**TUBB4A (Tubulin beta chain) in Equus caballus [F7BHV8]**

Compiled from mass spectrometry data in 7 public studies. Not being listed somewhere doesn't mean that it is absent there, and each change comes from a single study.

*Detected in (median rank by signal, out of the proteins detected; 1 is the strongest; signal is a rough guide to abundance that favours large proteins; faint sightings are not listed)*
* sperm; rank 2 of 190 (2 studies, 1 to 2)
* uterine fluid; rank 32 of 360 (1 study)
* synovial fluid; rank 51 of 670 (1 study)
* right atrium; rank 300 of 4800 (1 study)
* seminal plasma; rank 110 of 550 (1 study)
* left ventricle; rank 320 of 4500 (1 study)
* right ventricle; rank 370 of 4600 (1 study)
* left atrium; rank 380 of 4500 (1 study)

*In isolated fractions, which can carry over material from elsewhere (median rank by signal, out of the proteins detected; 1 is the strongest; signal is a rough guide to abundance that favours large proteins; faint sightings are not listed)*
* superficial digital flexor tendon, interfascicular matrix; rank 110 of 370 (1 study)